# CD2-associated protein (Cd2ap) in Mus musculus (entries 1 to 187 of 375)

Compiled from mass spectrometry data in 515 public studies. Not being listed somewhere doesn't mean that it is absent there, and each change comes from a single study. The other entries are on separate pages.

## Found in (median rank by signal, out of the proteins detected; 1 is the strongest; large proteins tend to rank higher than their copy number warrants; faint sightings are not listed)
- glomeruli | rank 240 of 9700 (1 study)
- lung fibroblasts | rank 280 of 7100 (1 study)
- iKras PDAC cells | rank 260 of 5100 (1 study)
- pancreatic cancer cells | rank 370 of 7100 (1 study)
- kidney glomerulus | rank 410 of 8800 (1 study)
- liver sinusoidal endothelial cells | rank 410 of 6500 (1 study)
- lung adenocarcinoma cells | rank 390 of 5500 (1 study)
- E0771 cells | rank 450 of 6000 (1 study)
- colon epithelium (Mus musculus with Citrobacter rodentium) | rank 490 of 6300 (1 study)
- Th17 cells | rank 500 of 6000 (1 study)
- renal proximal tubule cells | rank 300 of 2000 (1 study)
- spermatocytes | rank 580 of 7000 (1 study)
- podocytes | rank 530 of 5500 (2 studies, 400 to 670)
- dorsal root ganglion macrophages | rank 320 of 1900 (1 study)
- forebrain | rank 650 of 7600 (1 study)
- colon epithelial cells | rank 510 of 4700 (5 studies, 230 to 1400)
- glomerulus | rank 490 of 4200 (5 studies, 420 to 1300)
- RIL-175 cells | rank 330 of 1900 (1 study)
- AML12 cells | rank 510 of 4100 (3 studies, 360 to 690)
- KPK cells | rank 490 of 3700 (1 study)
- liver endothelial cells | rank 520 of 4100 (1 study)
- B16 cells | rank 620 of 5600 (1 study)
- sublingual gland | rank 530 of 3900 (1 study)
- ML-1 cells | rank 720 of 7000 (1 study)
- intestine | rank 760 of 7600 (3 studies, 430 to 1100)
- small cell lung cancer cells | rank 670 of 5700 (1 study)
- pancreatic cancer organoids | rank 640 of 5100 (1 study)
- LLC cells | rank 660 of 5500 (1 study)
- hepatoma cells | rank 850 of 8600 (1 study)
- colonic mucus | rank 360 of 1500 (1 study)
- MH22a cells | rank 740 of 6300 (1 study)
- blastocyst | rank 620 of 4400 (3 studies, 590 to 740)
- MEF cells | rank 680 of 5100 (1 study)
- B16-F10 cells | rank 840 of 7400 (1 study)
- abscess interface (Mus musculus with Staphylococcus aureus) | rank 480 of 2200 (1 study)
- reticulocytes | rank 510 of 2500 (1 study)
- B cells | rank 830 of 6000 (3 studies, 810 to 1300)
- kidney medullary cells | rank 700 of 4200 (1 study)
- pancreatic epithelial cells | rank 800 of 5400 (1 study)
- brain endothelial cells | rank 670 of 3700 (6 studies, 280 to 840)
- reprogrammed hepatocytes | rank 690 of 3800 (1 study)
- lung tumor-derived cells | rank 490 of 1800 (1 study)
- skin fibroblasts | rank 850 of 5400 (1 study)
- kidney cortex | rank 490 of 1800 (1 study)
- distal colon | rank 900 of 6000 (1 study)
- large intestine | rank 1000 of 7300 (1 study)
- spermatogonia | rank 920 of 5900 (2 studies, 870 to 980)
- late 2-cell embryo | rank 860 of 5200 (2 studies, 780 to 960)
- hepatocytes | rank 1000 of 6600 (3 studies, 680 to 2400)
- proximal colon | rank 950 of 5900 (1 study)
- small intestine epithelium | rank 810 of 4200 (2 studies, 740 to 880)
- MPC3 cells | rank 630 of 2500 (1 study)
- late 1-cell embryo | rank 910 of 5200 (2 studies, 810 to 1000)
- colon (Mus musculus with Citrobacter rodentium) | rank 870 of 4700 (1 study)
- spleen B cells | rank 980 of 5900 (2 studies, 970 to 990)
- kidney abscess (Mus musculus with Staphylococcus aureus) | rank 600 of 2100 (1 study)
- submandibular gland | rank 820 of 3900 (1 study)
- splenic red pulp macrophages | rank 1100 of 6400 (1 study)
- KP-1 cells | rank 820 of 3600 (1 study)
- MutuDC cells | rank 1100 of 6400 (1 study)
- LM3 cells | rank 1100 of 5800 (1 study)
- cecum | rank 930 of 4200 (1 study)
- MII oocytes | rank 1000 of 5200 (3 studies, 980 to 1300)
- activated B cells | rank 1300 of 7800 (2 studies)
- jejunum | rank 1100 of 5400 (3 studies, 1000 to 2200)
- mIMCD-3 cells | rank 1100 of 5100 (2 studies, 1000 to 1100)
- primary hepatocytes | rank 1000 of 4900 (2 studies, 850 to 1200)
- Renca cells | rank 450 of 920 (1 study)
- posterior presomitic mesoderm | rank 1300 of 7400 (1 study)
- intestinal organoids | rank 1000 of 4600 (3 studies, 900 to 1100)
- cardiac endothelial cells | rank 740 of 2100 (1 study)
- immortalized bone marrow-derived macrophages | rank 1000 of 3900 (4 studies, 910 to 2000)
- ileum | rank 1000 of 3800 (2 studies, 980 to 1000)
- Hepa 1-6 cells | rank 1300 of 6100 (2 studies, 670 to 1900)
- anterior presomitic mesoderm | rank 1400 of 7500 (1 study)
- somites | rank 1500 of 7500 (1 study)
- pancreatic islets | rank 1400 of 7200 (4 studies, 1100 to 1800)
- pluripotent stem cells | rank 1400 of 7000 (1 study)
- intestinal crypts | rank 1100 of 3800 (2 studies, 260 to 1800)
- spleen | rank 1400 of 6300 (12 studies, middle half 710 to 1600)
- peritoneal exudate cells | rank 1200 of 4700 (1 study)
- microglia | rank 1400 of 6100 (8 studies, middle half 1100 to 1800)
- hepatocellular carcinoma tumor | rank 580 of 1100 (1 study)
- CGR8 cells | rank 1400 of 6000 (1 study)
- cultured microglia | rank 1500 of 7000 (1 study)
- lung | rank 1300 of 5700 (18 studies, middle half 900 to 1800)
- 4-cell embryo | rank 1100 of 3600 (2 studies, 830 to 1300)
- colon absorptive progenitor cells | rank 730 of 1600 (1 study)
- colon crypt stem cells | rank 720 of 1600 (1 study)
- colon enterocytes | rank 700 of 1500 (1 study)
- CLU177 cells | rank 1200 of 4100 (1 study)
- small intestine | rank 1400 of 6000 (2 studies, 760 to 2100)
- cancer-associated fibroblasts | rank 1400 of 5500 (1 study)
- Th2 cells | rank 1600 of 7200 (2 studies, 1300 to 1900)
- lymph node T cells | rank 1600 of 7000 (1 study)
- diaphragm | rank 1500 of 6100 (1 study)
- 8-cell embryo | rank 1200 of 3900 (2 studies, 950 to 1400)
- glomerular endothelial cells | rank 1200 of 4000 (1 study)
- embryo | rank 1400 of 5400 (2 studies)
- gastruloids | rank 1400 of 5000 (1 study)
- ovary | rank 1600 of 6900 (2 studies, 1500 to 1700)
- kidney | rank 1500 of 5700 (21 studies, middle half 1200 to 2000)
- peripheral nerve | rank 1100 of 2900 (1 study)
- pericytes | rank 1400 of 5000 (1 study)
- pancreas | rank 1700 of 7400 (2 studies, 1500 to 1900)
- stomach | rank 1800 of 7700 (3 studies, 1400 to 2200)
- colon | rank 1200 of 3400 (11 studies, middle half 1100 to 1600)
- naive CD4+ T cells | rank 1200 of 3500 (4 studies, 940 to 2600)
- skin | rank 1500 of 5400 (2 studies, 1000 to 2000)
- immortalized macrophages | rank 1200 of 3400 (2 studies, 1200 to 1300)
- marginal zone B cells | rank 1500 of 4900 (1 study)
- gonadal adipose tissue | rank 1700 of 6400 (1 study)
- GT1-7 cells | rank 1300 of 3700 (1 study)
- splenic marginal zone B cells | rank 1500 of 4900 (1 study)
- BV-2 cells | rank 1600 of 6000 (5 studies, 1100 to 2400)
- mammary tumor cells | rank 1100 of 2800 (2 studies, 1000 to 1200)
- tenocytes | rank 1700 of 6200 (1 study)
- visceral adipose tissue | rank 1700 of 6300 (2 studies, 1300 to 2100)
- 1-cell embryo | rank 1100 of 2500 (1 study)
- bEnd.3 cells | rank 1600 of 5300 (2 studies, 1300 to 2000)
- lung tumor | rank 1600 of 5000 (2 studies, 1000 to 2100)
- spinal cord macrophages | rank 2000 of 8400 (1 study)
- Paneth cells (Mus musculus with Salmonella enterica) | rank 1500 of 4600 (1 study)
- cerebral microvessels | rank 1100 of 2300 (1 study)
- peritoneal macrophages | rank 1900 of 6800 (1 study)
- bone marrow inflammatory monocytes | rank 1800 of 6700 (1 study)
- CD4+ T cells | rank 1900 of 7100 (7 studies, 1400 to 3300)
- morula | rank 1500 of 4300 (2 studies, 1000 to 2000)
- naive CD8+ T cells | rank 1600 of 4700 (2 studies, 1300 to 1800)
- CD8+ T cells | rank 1900 of 6800 (10 studies, middle half 1700 to 2700)
- mast cells | rank 1900 of 6600 (1 study)
- Ba/F3 cells | rank 1700 of 5300 (2 studies, 1400 to 2000)
- femur | rank 1800 of 6200 (1 study)
- head | rank 1800 of 5800 (1 study)
- muscle stem cells | rank 1800 of 5900 (2 studies, 1600 to 2000)
- Paneth cells | rank 1600 of 4600 (1 study)
- IMG microglial cells | rank 2100 of 7700 (2 studies)
- oocytes | rank 1500 of 3700 (3 studies, 1300 to 2400)
- testis | rank 2000 of 6600 (6 studies, 1200 to 3200)
- soleus muscle | rank 1600 of 4500 (2 studies, 1100 to 2200)
- pelvis | rank 1900 of 6100 (1 study)
- intestinal epithelial cells | rank 2100 of 7300 (1 study)
- oocytes and preimplantation embryos | rank 1300 of 2600 (1 study)
- embryonic stem cells | rank 1800 of 5000 (24 studies, middle half 1500 to 2100)
- midbrain | rank 1800 of 5100 (1 study)
- BMA3.1A7 cells | rank 1900 of 5500 (1 study)
- embryo head | rank 2200 of 7400 (1 study)
- NSC-34 cells | rank 2100 of 6300 (1 study)
- retinal progenitor cells | rank 1800 of 4700 (1 study)
- NIH-3T3 cells | rank 1800 of 4900 (7 studies, 890 to 2300)
- lens | rank 1400 of 3100 (2 studies, 1300 to 1600)
- full-grown oocytes | rank 1500 of 3200 (2 studies, 820 to 2100)
- primary myoblasts | rank 2000 of 6000 (1 study)
- alveolar type 2 cells | rank 1600 of 3700 (1 study)
- subcutaneous white adipose tissue | rank 2100 of 6100 (3 studies, 1900 to 2700)
- cortical astrocytes | rank 2100 of 6500 (1 study)
- N9 microglia | rank 2100 of 6300 (1 study)
- neuroblastoma tumor | rank 2400 of 8200 (2 studies, 1800 to 3000)
- CT26 cells | rank 1200 of 2100 (1 study)
- RAW264.7 cells | rank 1900 of 4900 (5 studies, 830 to 3000)
- mesangial cells | rank 1600 of 3500 (1 study)
- liver | rank 1900 of 5300 (65 studies, middle half 1600 to 2500)
- activated splenocytes | rank 1900 of 5000 (1 study)
- RAW264.7 cells (Mus musculus with Streptococcus suis) | rank 1400 of 2800 (1 study)
- cerebrospinal fluid | rank 1400 of 2800 (1 study)
- bone marrow-derived macrophages | rank 2000 of 5600 (10 studies, middle half 1600 to 2400)
- C2C12 cells | rank 2100 of 6100 (2 studies, 1700 to 2500)
- thymus | rank 2400 of 7800 (3 studies, 2200 to 2400)
- embryonic fibroblasts | rank 2100 of 5900 (22 studies, middle half 1500 to 2900)
- fibroblasts | rank 2200 of 6400 (2 studies, 1800 to 2600)
- J774A.1 cells | rank 2100 of 5900 (1 study)
- epididymal white adipose tissue | rank 2100 of 5500 (4 studies, 1500 to 2500)
- gonadal white adipocytes | rank 2400 of 7600 (1 study)
- cardiac outflow tract | rank 2200 of 6200 (1 study)
- muscle satellite cells | rank 1400 of 2700 (1 study)
- subcutaneous adipose tissue | rank 2200 of 6200 (2 studies)
- bone marrow pro/pre-B cells | rank 1800 of 4200 (1 study)
- Pfa1 cells | rank 1800 of 4100 (1 study)
- 2-cell embryo | rank 1300 of 2200 (1 study)
- kidney (Mus musculus with Mouse kidney parvovirus) | rank 1300 of 2100 (1 study)
- forearm bone | rank 2300 of 6400 (1 study)
- Pfa1 embryonic fibroblasts | rank 1300 of 1900 (1 study)
- paw skin | rank 2400 of 6900 (2 studies, 2300 to 2600)
- spinal cord neural stem cells | rank 2200 of 5400 (1 study)
- sciatic nerve | rank 2200 of 5500 (6 studies, 1000 to 2900)
- spleen T cells | rank 1700 of 3300 (1 study)
- left atrium | rank 2200 of 5300 (2 studies)